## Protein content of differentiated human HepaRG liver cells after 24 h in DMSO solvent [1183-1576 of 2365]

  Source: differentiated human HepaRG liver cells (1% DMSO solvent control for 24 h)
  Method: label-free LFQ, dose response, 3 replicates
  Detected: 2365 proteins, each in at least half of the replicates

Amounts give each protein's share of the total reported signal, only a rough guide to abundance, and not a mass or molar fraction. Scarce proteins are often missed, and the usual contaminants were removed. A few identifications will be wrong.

gene	protein id	description	share (%)
PITPNA	Q00169	Phosphatidylinositol transfer protein alpha isoform	0.013
AGL	P35573	Glycogen debranching enzyme	0.013
PSMC3	P17980	26S proteasome regulatory subunit 6A	0.013
HNRNPH2	P55795	Heterogeneous nuclear ribonucleoprotein H2	0.013
CYFIP1	Q7L576	Cytoplasmic FMR1-interacting protein 1	0.013
H3C1/H3-4/H3-5/…	P68431	Histone H3.1	0.013
SLC25A22	Q9H936	Mitochondrial glutamate carrier 1	0.013
PDAP1	Q13442	28 kDa heat- and acid-stable phosphoprotein	0.013
RECQL	P46063	ATP-dependent DNA helicase Q1	0.013
TFAM	Q00059	Transcription factor A, mitochondrial	0.013
EIF4E	P06730	Eukaryotic translation initiation factor 4E	0.013
CPOX	P36551	Oxygen-dependent coproporphyrinogen-III oxidase, mitochondrial	0.013
XPO1	O14980	Exportin-1	0.013
SLC37A4	O43826	Glucose-6-phosphate exchanger SLC37A4	0.013
SPCS3	P61009	Signal peptidase complex subunit 3	0.013
ARF3	P61204	ADP-ribosylation factor 3	0.013
AUH	Q13825	Methylglutaconyl-CoA hydratase, mitochondrial	0.013
PDZK1/PDZK1P1	Q5T2W1	Na(+)/H(+) exchange regulatory cofactor NHE-RF3	0.013
COX8A	P10176	Cytochrome c oxidase subunit 8A, mitochondrial	0.013
MYG1	Q9HB07	MYG1 exonuclease	0.013
SEC24C	P53992	Protein transport protein Sec24C	0.013
EIF3K	Q9UBQ5	Eukaryotic translation initiation factor 3 subunit K	0.013
BTF3L4	Q96K17	Transcription factor BTF3 homolog 4	0.013
TIMM9	Q9Y5J7	Mitochondrial import inner membrane translocase subunit Tim9	0.013
PSMD9	O00233	26S proteasome non-ATPase regulatory subunit 9	0.013
GMFB	P60983	Glia maturation factor beta	0.013
MYO1B	O43795	Unconventional myosin-Ib	0.013
NUCB2	P80303	Nucleobindin-2	0.013
HNRNPAB	Q99729	Heterogeneous nuclear ribonucleoprotein A/B	0.013
EHD4	Q9H223	EH domain-containing protein 4	0.013
SNX6	Q9UNH7	Sorting nexin-6	0.013
EPPK1	P58107	Epiplakin	0.013
STRAP	Q9Y3F4	Serine-threonine kinase receptor-associated protein	0.013
PSMB8	P28062	Proteasome subunit beta type-8	0.013
PAFAH1B1	P43034	Platelet-activating factor acetylhydrolase IB subunit beta	0.013
LSM7	Q9UK45	U6 snRNA-associated Sm-like protein LSm7	0.013
GCKR	Q14397	Glucokinase regulatory protein	0.013
NAP1L4	Q99733	Nucleosome assembly protein 1-like 4	0.013
PIK3R1	P27986	Phosphatidylinositol 3-kinase regulatory subunit alpha	0.013
CRYAB	P02511	Alpha-crystallin B chain	0.013
H1-0	P07305	Histone H1.0	0.013
SRXN1	Q9BYN0	Sulfiredoxin-1	0.013
SNX3	O60493	Sorting nexin-3	0.013
SNRPF	P62306	Small nuclear ribonucleoprotein F	0.013
NME3	Q13232	Nucleoside diphosphate kinase 3	0.013
HSPA4L	O95757	Heat shock 70 kDa protein 4L	0.013
TSFM	P43897	Elongation factor Ts, mitochondrial	0.013
HACL1	Q9UJ83	2-hydroxyacyl-CoA lyase 1	0.013
HNRNPUL1	Q9BUJ2	Heterogeneous nuclear ribonucleoprotein U-like protein 1	0.013
TWF1	Q12792	Twinfilin-1	0.013
PSAT1	Q9Y617	Phosphoserine aminotransferase	0.012
CAST	P20810	Calpastatin	0.012
SDSL	Q96GA7	Serine dehydratase-like	0.012
KHDRBS1	Q07666	KH domain-containing, RNA-binding, signal transduction-associated protein 1	0.012
NDUFB3	O43676	NADH dehydrogenase [ubiquinone] 1 beta subcomplex subunit 3	0.012
MTDH	Q86UE4	Protein LYRIC	0.012
SYNJ2BP	P57105	Synaptojanin-2-binding protein	0.012
PARP1	P09874	Poly [ADP-ribose] polymerase 1	0.012
RBBP4	Q09028	Histone-binding protein RBBP4	0.012
LANCL1	O43813	Glutathione S-transferase LANCL1	0.012
U2AF1	Q01081	Splicing factor U2AF 35 kDa subunit	0.012
PSMD5	Q16401	26S proteasome non-ATPase regulatory subunit 5	0.012
AGK	Q53H12	Acylglycerol kinase, mitochondrial	0.012
RAP1A	P62834	Ras-related protein Rap-1A	0.012
ACTL8	Q9H568	Actin-like protein 8	0.012
SLC3A2	P08195	Amino acid transporter heavy chain SLC3A2	0.012
EIF3H	O15372	Eukaryotic translation initiation factor 3 subunit H	0.012
HNMT	P50135	Histamine N-methyltransferase	0.012
APOE	P02649	Apolipoprotein E	0.012
QARS1	P47897	Glutamine--tRNA ligase	0.012
RUVBL2	Q9Y230	RuvB-like 2	0.012
ACSF2	Q96CM8	Medium-chain acyl-CoA ligase ACSF2, mitochondrial	0.012
GSN	P06396	Gelsolin	0.012
MBNL1/MBNL2/MBNL3	Q9NR56	Muscleblind-like protein 1	0.012
USP9X	Q93008	Ubiquitin carboxyl-terminal hydrolase 9X	0.012
FBXO2	Q9UK22	F-box only protein 2	0.012
UBE2K	P61086	Ubiquitin-conjugating enzyme E2 K	0.012
ACOT7	O00154	Cytosolic acyl coenzyme A thioester hydrolase	0.012
BZW1	Q7L1Q6	eIF5-mimic protein 2	0.012
TIMM8B	Q9Y5J9	Mitochondrial import inner membrane translocase subunit Tim8 B	0.012
AQP9	O43315	Aquaporin-9	0.012
AADAC	P22760	Arylacetamide deacetylase	0.012
TIMM10	P62072	Mitochondrial import inner membrane translocase subunit Tim10	0.012
SOD1	P00441	Superoxide dismutase [Cu-Zn]	0.012
BCL2L13	Q9BXK5	Bcl-2-like protein 13	0.012
DECR2	Q9NUI1	Peroxisomal 2,4-dienoyl-CoA reductase [(3E)-enoyl-CoA-producing]	0.012
CORO1B	Q9BR76	Coronin-1B	0.012
MAPRE1	Q15691	Microtubule-associated protein RP/EB family member 1	0.012
ECPAS	Q5VYK3	Proteasome adapter and scaffold protein ECM29	0.012
MYH10	P35580	Myosin-10	0.012
STAT1	P42224	Signal transducer and activator of transcription 1-alpha/beta	0.012
BAG3	O95817	BAG family molecular chaperone regulator 3	0.012
CAPRIN1	Q14444	Caprin-1	0.012
PKLR	P30613	Pyruvate kinase PKLR	0.012
HMGCS1	Q01581	Hydroxymethylglutaryl-CoA synthase, cytoplasmic	0.012
TTC38	Q5R3I4	Tetratricopeptide repeat protein 38	0.012
MAT2B	Q9NZL9	Methionine adenosyltransferase 2 subunit beta	0.012
NDUFA2	O43678	NADH dehydrogenase [ubiquinone] 1 alpha subcomplex subunit 2	0.012
MESD	Q14696	LRP chaperone MESD	0.012
BPNT1	O95861	3'(2'),5'-bisphosphate nucleotidase 1	0.012
NDRG2	Q9UN36	Protein NDRG2	0.012
RSU1	Q15404	Ras suppressor protein 1	0.012
NUCKS1	Q9H1E3	Nuclear ubiquitous casein and cyclin-dependent kinase substrate 1	0.011
DYNLRB1/DYNLRB2	Q9NP97	Dynein light chain roadblock-type 1	0.011
GSTM1	P09488	Glutathione S-transferase Mu 1	0.011
SNU13	P55769	NHP2-like protein 1	0.011
CNBP	P62633	CCHC-type zinc finger nucleic acid binding protein	0.011
MRPS22	P82650	Small ribosomal subunit protein mS22	0.011
MFGE8	Q08431	Lactadherin	0.011
UFC1	Q9Y3C8	Ubiquitin-fold modifier-conjugating enzyme 1	0.011
PTPA	Q15257	Serine/threonine-protein phosphatase 2A activator	0.011
COX20	Q5RI15	Cytochrome c oxidase assembly protein COX20, mitochondrial	0.011
EIF3E	P60228	Eukaryotic translation initiation factor 3 subunit E	0.011
RMDN1	Q96DB5	Regulator of microtubule dynamics protein 1	0.011
CRK	P46108	Adapter molecule crk	0.011
MRPS6	P82932	Small ribosomal subunit protein bS6m	0.011
GFUS	Q13630	GDP-L-fucose synthase	0.011
PRKAR1A	P10644	cAMP-dependent protein kinase type I-alpha regulatory subunit	0.011
PRPF19	Q9UMS4	Pre-mRNA-processing factor 19	0.011
ZYX	Q15942	Zyxin	0.011
RPL22L1	Q6P5R6	Ribosomal protein eL22-like	0.011
MAIP1	Q8WWC4	m-AAA protease-interacting protein 1, mitochondrial	0.011
PLGRKT	Q9HBL7	Plasminogen receptor (KT)	0.011
TES	Q9UGI8	Testin	0.011
AGMAT	Q9BSE5	Guanidino acid hydrolase, mitochondrial	0.011
AP1G1	O43747	AP-1 complex subunit gamma-1	0.011
SCFD1	Q8WVM8	Sec1 family domain-containing protein 1	0.011
PARVA	Q9NVD7	Alpha-parvin	0.011
VPS26A	O75436	Vacuolar protein sorting-associated protein 26A	0.011
RAB8A	P61006	Ras-related protein Rab-8A	0.011
SLC2A1	P11166	Solute carrier family 2, facilitated glucose transporter member 1	0.011
SRPRA	P08240	Signal recognition particle receptor subunit alpha	0.011
ITGA1	P56199	Integrin alpha-1	0.011
ACAD9	Q9H845	Complex I assembly factor ACAD9, mitochondrial	0.011
USP5	P45974	Ubiquitin carboxyl-terminal hydrolase 5	0.011
CZIB	Q9NWV4	CXXC motif containing zinc binding protein	0.011
NLN	Q9BYT8	Neurolysin, mitochondrial	0.011
MSMO1	Q15800	Methylsterol monooxygenase 1	0.011
ABCE1	P61221	ATP-binding cassette sub-family E member 1	0.011
TRIM25	Q14258	E3 ubiquitin/ISG15 ligase TRIM25	0.011
PREP	P48147	Prolyl endopeptidase	0.011
GDI1	P31150	Rab GDP dissociation inhibitor alpha	0.011
GNG5	P63218	Guanine nucleotide-binding protein G(I)/G(S)/G(O) subunit gamma-5	0.011
PBLD	P30039	Phenazine biosynthesis-like domain-containing protein	0.011
NDUFA12	Q9UI09	NADH dehydrogenase [ubiquinone] 1 alpha subcomplex subunit 12	0.011
TFRC	P02786	Transferrin receptor protein 1	0.011
AIMP2	Q13155	Aminoacyl tRNA synthase complex-interacting multifunctional protein 2	0.011
PNP	P00491	Purine nucleoside phosphorylase	0.011
GALT	P07902	Galactose-1-phosphate uridylyltransferase	0.011
EPS8L2	Q9H6S3	Epidermal growth factor receptor kinase substrate 8-like protein 2	0.011
SCAMP2	O15127	Secretory carrier-associated membrane protein 2	0.011
CDK5RAP3	Q96JB5	CDK5 regulatory subunit-associated protein 3	0.011
DYNC1I2	Q13409	Cytoplasmic dynein 1 intermediate chain 2	0.011
PHGDH	O43175	D-3-phosphoglycerate dehydrogenase	0.011
ASMTL	O95671	Probable bifunctional dTTP/UTP pyrophosphatase/methyltransferase protein	0.011
CDA	P32320	Cytidine deaminase	0.011
SMAP	O00193	Small acidic protein	0.011
EIF3L	Q9Y262	Eukaryotic translation initiation factor 3 subunit L	0.011
PON3	Q15166	Serum paraoxonase/lactonase 3	0.011
LARS1	Q9P2J5	Leucine--tRNA ligase, cytoplasmic	0.011
AP2M1	Q96CW1	AP-2 complex subunit mu	0.011
TOLLIP	Q9H0E2	Toll-interacting protein	0.011
NIT1	Q86X76	Deaminated glutathione amidase	0.011
LRRC47	Q8N1G4	Leucine-rich repeat-containing protein 47	0.011
CYP51A1	Q16850	Lanosterol 14-alpha demethylase	0.011
FAM120A	Q9NZB2	Constitutive coactivator of PPAR-gamma-like protein 1	0.011
THEM6	Q8WUY1	Protein THEM6	0.011
SUGT1	Q9Y2Z0	Protein SGT1 homolog	0.011
PALLD	Q8WX93	Palladin	0.011
SACM1L	Q9NTJ5	Phosphatidylinositol-3-phosphatase SAC1	0.011
EIF3G	O75821	Eukaryotic translation initiation factor 3 subunit G	0.011
CLPTM1	O96005	Putative lipid scramblase CLPTM1	0.011
CDIPT	O14735	CDP-diacylglycerol--inositol 3-phosphatidyltransferase	0.011
LIN7C	Q9NUP9	Protein lin-7 homolog C	0.011
CYP2C8	P10632	Cytochrome P450 2C8	0.011
FDFT1	P37268	Squalene synthase	0.01
MPC1	Q9Y5U8	Mitochondrial pyruvate carrier 1	0.01
GSS	P48637	Glutathione synthetase	0.01
DUSP3	P51452	Dual specificity protein phosphatase 3	0.01
FLNA	P21333	Filamin-A	0.01
NDUFA11	Q86Y39	NADH dehydrogenase [ubiquinone] 1 alpha subcomplex subunit 11	0.01
ARL3	P36405	ADP-ribosylation factor-like protein 3	0.01
PON1	P27169	Serum paraoxonase/arylesterase 1	0.01
TBL2	Q9Y4P3	Transducin beta-like protein 2	0.01
VTA1	Q9NP79	Vacuolar protein sorting-associated protein VTA1 homolog	0.01
ACTR1B	P42025	Beta-centractin	0.01
MAT2A	P31153	S-adenosylmethionine synthase isoform type-2	0.01
ACSM3	Q53FZ2	Acyl-coenzyme A synthetase ACSM3, mitochondrial	0.01
FMO5	P49326	Flavin-containing monooxygenase 5	0.01
C3	P01024	Complement C3	0.01
ETF1	P62495	Eukaryotic peptide chain release factor subunit 1	0.01
LSS	P48449	Lanosterol synthase	0.01
CSNK2A1/CSNK2A3	P68400	Casein kinase II subunit alpha	0.01
ATP6V1G1	O75348	V-type proton ATPase subunit G 1	0.01
MMS19	Q96T76	MMS19 nucleotide excision repair protein homolog	0.01
TIMM50	Q3ZCQ8	Mitochondrial import inner membrane translocase subunit TIM50	0.01
NRAS/KRAS/HRAS	P01111	GTPase NRas	0.01
TRMT10C	Q7L0Y3	tRNA methyltransferase 10 homolog C	0.01
RRM2B	Q7LG56	Ribonucleoside-diphosphate reductase subunit M2 B	0.01
DHX9	Q08211	ATP-dependent RNA helicase A	0.01
BPHL	Q86WA6	Serine hydrolase BPHL	0.01
ERLIN2	O94905	Erlin-2	0.01
DNAJA3	Q96EY1	DnaJ homolog subfamily A member 3, mitochondrial	0.01
PEF1	Q9UBV8	Peflin	0.01
SRM	P19623	Spermidine synthase	0.01
ADHFE1	Q8IWW8	Hydroxyacid-oxoacid transhydrogenase, mitochondrial	0.01
VPS4B	O75351	Vacuolar protein sorting-associated protein 4B	0.01
LYRM7	Q5U5X0	Complex III assembly factor LYRM7	0.01
PACSIN2	Q9UNF0	Protein kinase C and casein kinase substrate in neurons protein 2	0.01
PLOD2	O00469	Procollagen-lysine,2-oxoglutarate 5-dioxygenase 2	0.01
NENF	Q9UMX5	Neudesin	0.01
BST2	Q10589	Bone marrow stromal antigen 2	0.01
PTPN11	Q06124	Tyrosine-protein phosphatase non-receptor type 11	0.01
COPS3	Q9UNS2	COP9 signalosome complex subunit 3	0.01
RTN1	Q16799	Reticulon-1	0.01
EIF5B	O60841	Eukaryotic translation initiation factor 5B	0.01
SEC11A	P67812	Signal peptidase complex catalytic subunit SEC11A	0.0099
PRPS1	P60891	Ribose-phosphate pyrophosphokinase 1	0.0099
PRRC1	Q96M27	Protein PRRC1	0.0099
UBE2M	P61081	NEDD8-conjugating enzyme Ubc12	0.0099
ILK	Q13418	Scaffold protein ILK	0.0099
CNP	P09543	2',3'-cyclic-nucleotide 3'-phosphodiesterase	0.0099
LSM3	P62310	U6 snRNA-associated Sm-like protein LSm3	0.0099
BUB3	O43684	Mitotic checkpoint protein BUB3	0.0098
GMPR2	Q9P2T1	GMP reductase 2	0.0098
SLC35A4	L0R6Q1	SLC35A4 upstream open reading frame protein	0.0098
IER3IP1	Q9Y5U9	Immediate early response 3-interacting protein 1	0.0098
MLYCD	O95822	Malonyl-CoA decarboxylase, mitochondrial	0.0098
KPNA6	O60684	Importin subunit alpha-7	0.0098
AHSA1	O95433	Activator of 90 kDa heat shock protein ATPase homolog 1	0.0098
TMEM126A	Q9H061	Transmembrane protein 126A	0.0098
ABCF1	Q8NE71	ATP-binding cassette sub-family F member 1	0.0097
ILF3	Q12906	Interleukin enhancer-binding factor 3	0.0097
GALNT2	Q10471	Polypeptide N-acetylgalactosaminyltransferase 2	0.0097
MTHFS	P49914	5-formyltetrahydrofolate cyclo-ligase	0.0097
IST1	P53990	IST1 homolog	0.0097
SRP68	Q9UHB9	Signal recognition particle subunit SRP68	0.0096
MYLK	Q15746	Myosin light chain kinase, smooth muscle	0.0096
OGDHL	Q9ULD0	2-oxoglutarate dehydrogenase-like, mitochondrial	0.0096
BOLA2	Q9H3K6	BolA-like protein 2	0.0096
CUTC	Q9NTM9	Copper homeostasis protein cutC homolog	0.0096
IPO5	O00410	Importin-5	0.0096
STBD1	O95210	Starch-binding domain-containing protein 1	0.0096
ASAH1	Q13510	Acid ceramidase	0.0096
UBA2	Q9UBT2	SUMO-activating enzyme subunit 2	0.0096
PPCS	Q9HAB8	Phosphopantothenate--cysteine ligase	0.0095
PPIL3	Q9H2H8	Peptidyl-prolyl cis-trans isomerase-like 3	0.0095
LYPLAL1	Q5VWZ2	Lysophospholipase-like protein 1	0.0095
RAB13	P51153	Ras-related protein Rab-13	0.0095
NIPSNAP3A	Q9UFN0	Protein NipSnap homolog 3A	0.0095
MGST2	Q99735	Microsomal glutathione S-transferase 2	0.0095
UPB1	Q9UBR1	Beta-ureidopropionase	0.0095
NUDT2	P50583	Bis(5'-nucleosyl)-tetraphosphatase [asymmetrical]	0.0095
DDRGK1	Q96HY6	DDRGK domain-containing protein 1	0.0095
HSPH1	Q92598	Heat shock protein 105 kDa	0.0095
CACYBP	Q9HB71	Calcyclin-binding protein	0.0095
JAGN1	Q8N5M9	Protein jagunal homolog 1	0.0095
CCDC47	Q96A33	PAT complex subunit CCDC47	0.0094
DNAJB1	P25685	DnaJ homolog subfamily B member 1	0.0094
TRA2B	P62995	Transformer-2 protein homolog beta	0.0094
SKIC3	Q6PGP7	Superkiller complex protein 3	0.0094
SNRNP70	P08621	U1 small nuclear ribonucleoprotein 70 kDa	0.0094
LUC7L2	Q9Y383	Putative RNA-binding protein Luc7-like 2	0.0094
MCU	Q8NE86	Calcium uniporter protein, mitochondrial	0.0093
CHMP2A	O43633	Charged multivesicular body protein 2a	0.0093
A1CF	Q9NQ94	APOBEC1 complementation factor	0.0093
SEC14L2	O76054	SEC14-like protein 2	0.0093
MICOS10	Q5TGZ0	MICOS complex subunit MIC10	0.0093
RFTN1	Q14699	Raftlin	0.0093
FAM98B	Q52LJ0	Protein FAM98B	0.0093
RAP1GDS1	P52306	Rap1 GTPase-GDP dissociation stimulator 1	0.0093
MYOF	Q9NZM1	Myoferlin	0.0092
NDUFA3	O95167	NADH dehydrogenase [ubiquinone] 1 alpha subcomplex subunit 3	0.0092
PPP2R2A	P63151	Serine/threonine-protein phosphatase 2A 55 kDa regulatory subunit B alpha isoform	0.0092
CLTB	P09497	Clathrin light chain B	0.0092
TRMT112	Q9UI30	Multifunctional methyltransferase subunit TRM112-like protein	0.0092
TOM1	O60784	Target of Myb1 membrane trafficking protein	0.0092
ACACA	Q13085	Acetyl-CoA carboxylase 1	0.0092
MRPS27	Q92552	Small ribosomal subunit protein mS27	0.0092
LAMTOR4	Q0VGL1	Ragulator complex protein LAMTOR4	0.0092
COA6	Q5JTJ3	Cytochrome c oxidase assembly factor 6 homolog	0.0091
HM13	Q8TCT9	Signal peptide peptidase	0.0091
PLIN3	O60664	Perilipin-3	0.0091
MRPS17	Q9Y2R5	Small ribosomal subunit protein uS17m	0.0091
ICAM1	P05362	Intercellular adhesion molecule 1	0.0091
SF1	Q15637	Splicing factor 1	0.0091
TPMT	P51580	Thiopurine S-methyltransferase	0.0091
PRODH	O43272	Proline dehydrogenase 1, mitochondrial	0.0091
HPRT1	P00492	Hypoxanthine-guanine phosphoribosyltransferase	0.009
COMTD1	Q86VU5	Catechol O-methyltransferase domain-containing protein 1	0.009
PRKAA1	Q13131	5'-AMP-activated protein kinase catalytic subunit alpha-1	0.009
ATAD3A	Q9NVI7	ATPase family AAA domain-containing protein 3A	0.009
CIAPIN1	Q6FI81	Anamorsin	0.0089
SKIC8	Q9GZS3	Superkiller complex protein 8	0.0089
ILVBL	A1L0T0	2-hydroxyacyl-CoA lyase 2	0.0089
HEBP1	Q9NRV9	Heme-binding protein 1	0.0089
PLIN2	Q99541	Perilipin-2	0.0089
NOMO2/NOMO1/NOMO3	Q5JPE7	BOS complex subunit NOMO2	0.0089
MRPS35	P82673	Small ribosomal subunit protein mS35	0.0089
MTX1	Q13505	Metaxin-1	0.0089
PMPCB	O75439	Mitochondrial-processing peptidase subunit beta	0.0089
CARS1	P49589	Cysteine--tRNA ligase, cytoplasmic	0.0089
ERG28	Q9UKR5	Ergosterol biosynthetic protein 28 homolog	0.0089
RETSAT	Q6NUM9	All-trans-retinol 13,14-reductase	0.0089
FXR1	P51114	RNA-binding protein FXR1	0.0088
PEA15	Q15121	Astrocytic phosphoprotein PEA-15	0.0088
DCTN1	Q14203	Dynactin subunit 1	0.0088
PGM3	O95394	Phosphoacetylglucosamine mutase	0.0088
PARP9	Q8IXQ6	Protein mono-ADP-ribosyltransferase PARP9	0.0087
CNN2	Q99439	Calponin-2	0.0087
GLRX3	O76003	Glutaredoxin-3	0.0087
PDIA5	Q14554	Protein disulfide-isomerase A5	0.0087
UCHL3	P15374	Ubiquitin carboxyl-terminal hydrolase isozyme L3	0.0087
YARS1	P54577	Tyrosine--tRNA ligase, cytoplasmic	0.0087
CSNK2B	P67870	Casein kinase II subunit beta	0.0087
MOGS	Q13724	Mannosyl-oligosaccharide glucosidase	0.0087
NSFL1C	Q9UNZ2	NSFL1 cofactor p47	0.0087
DAP3	P51398	Small ribosomal subunit protein mS29	0.0086
EIF3J	O75822	Eukaryotic translation initiation factor 3 subunit J	0.0086
NOL3	O60936	Nucleolar protein 3	0.0086
RHOG	P84095	Rho-related GTP-binding protein RhoG	0.0086
NUDT21	O43809	Cleavage and polyadenylation specificity factor subunit 5	0.0086
HCCS	P53701	Holocytochrome c-type synthase	0.0086
COPS4	Q9BT78	COP9 signalosome complex subunit 4	0.0086
MT-ND2	P03891	NADH-ubiquinone oxidoreductase chain 2	0.0086
MRPS31	Q92665	Small ribosomal subunit protein mS31	0.0086
SNX1	Q13596	Sorting nexin-1	0.0086
GMPPB	Q9Y5P6	Mannose-1-phosphate guanylyltransferase catalytic subunit beta	0.0086
ATP2B4	P23634	Plasma membrane calcium-transporting ATPase 4	0.0086
ENOPH1	Q9UHY7	Enolase-phosphatase E1	0.0086
PPT1	P50897	Palmitoyl-protein thioesterase 1	0.0085
FARSA	Q9Y285	Phenylalanine--tRNA ligase alpha subunit	0.0085
ANXA3	P12429	Annexin A3	0.0085
EMD	P50402	Emerin	0.0085
MAP2K2	P36507	Dual specificity mitogen-activated protein kinase kinase 2	0.0085
GFM1	Q96RP9	Elongation factor G, mitochondrial	0.0085
SH3BGRL	O75368	Adapter SH3BGRL	0.0085
IPO7	O95373	Importin-7	0.0085
AP1S1	P61966	AP-1 complex subunit sigma-1A	0.0085
NUDT9	Q9BW91	ADP-ribose pyrophosphatase, mitochondrial	0.0084
LRP1	Q07954	Prolow-density lipoprotein receptor-related protein 1	0.0084
PDHX	O00330	Pyruvate dehydrogenase protein X component, mitochondrial	0.0084
GRB2	P62993	Growth factor receptor-bound protein 2	0.0084
DDC	P20711	Aromatic-L-amino-acid decarboxylase	0.0084
STUB1	Q9UNE7	E3 ubiquitin-protein ligase CHIP	0.0084
NPTN	Q9Y639	Neuroplastin	0.0083
PLIN4	Q96Q06	Perilipin-4	0.0083
HSD17B8	Q92506	(3R)-3-hydroxyacyl-CoA dehydrogenase	0.0083
FERMT2	Q96AC1	Fermitin family homolog 2	0.0083
ABCC3	O15438	ATP-binding cassette sub-family C member 3	0.0083
HDHD2	Q9H0R4	Haloacid dehalogenase-like hydrolase domain-containing protein 2	0.0083
DERL1	Q9BUN8	Derlin-1	0.0083
SCPEP1	Q9HB40	Retinoid-inducible serine carboxypeptidase	0.0083
CPQ	Q9Y646	Carboxypeptidase Q	0.0083
UGT2B7	P16662	UDP-glucuronosyltransferase 2B7	0.0083
OXSM	Q9NWU1	3-oxoacyl-[acyl-carrier-protein] synthase, mitochondrial	0.0083
NUDT16	Q96DE0	U8 snoRNA-decapping enzyme	0.0083
PITPNB	P48739	Phosphatidylinositol transfer protein beta isoform	0.0083
UBAP2L	Q14157	Ubiquitin-associated protein 2-like	0.0082
RWDD1	Q9H446	RWD domain-containing protein 1	0.0082
ZMPSTE24	O75844	CAAX prenyl protease 1 homolog	0.0082
GPD2	P43304	Glycerol-3-phosphate dehydrogenase, mitochondrial	0.0082
MRPS7	Q9Y2R9	Small ribosomal subunit protein uS7m	0.0082
GORASP2	Q9H8Y8	Golgi reassembly-stacking protein 2	0.0082
CSDE1	O75534	Cold shock domain-containing protein E1	0.0082
FITM2	Q8N6M3	Acyl-coenzyme A diphosphatase FITM2	0.0082
RAB21	Q9UL25	Ras-related protein Rab-21	0.0082
SRSF6	Q13247	Serine/arginine-rich splicing factor 6	0.0081
SIAE	Q9HAT2	Sialate O-acetylesterase	0.0081
NMNAT1	Q9HAN9	Nicotinamide/nicotinic acid mononucleotide adenylyltransferase 1	0.0081
SNRPB2	P08579	U2 small nuclear ribonucleoprotein B''	0.0081
PEG10	Q86TG7	Retrotransposon-derived protein PEG10	0.0081
EMC2	Q15006	ER membrane protein complex subunit 2	0.0081
NDUFAF4	Q9P032	NADH dehydrogenase [ubiquinone] 1 alpha subcomplex assembly factor 4	0.0081
DYNC1LI1	Q9Y6G9	Cytoplasmic dynein 1 light intermediate chain 1	0.0081
PFDN2	Q9UHV9	Prefoldin subunit 2	0.0081
ARFIP1	P53367	Arfaptin-1	0.0081
TXNDC12	O95881	Thioredoxin domain-containing protein 12	0.008
VPS25	Q9BRG1	Vacuolar protein-sorting-associated protein 25	0.008
MVK	Q03426	Mevalonate kinase	0.008
DCTN3	O75935	Dynactin subunit 3	0.008
CORO1C	Q9ULV4	Coronin-1C	0.008
GPHN	Q9NQX3	Gephyrin	0.008
MATR3	P43243	Matrin-3	0.008
RPS6KA1	Q15418	Ribosomal protein S6 kinase alpha-1	0.0079
SF3B2	Q13435	Splicing factor 3B subunit 2	0.0079
ACADS	P16219	Short-chain specific acyl-CoA dehydrogenase, mitochondrial	0.0079
XPNPEP1	Q9NQW7	Xaa-Pro aminopeptidase 1	0.0079
MRPL19	P49406	Large ribosomal subunit protein bL19m	0.0079
PTER	Q96BW5	N-acetyltaurine hydrolase	0.0079
UBQLN1/UBQLN4	Q9UMX0	Ubiquilin-1	0.0079
SRP54	P61011	Signal recognition particle subunit SRP54	0.0079
GUK1	Q16774	Guanylate kinase	0.0079
ATAD1	Q8NBU5	Outer mitochondrial transmembrane helix translocase	0.0078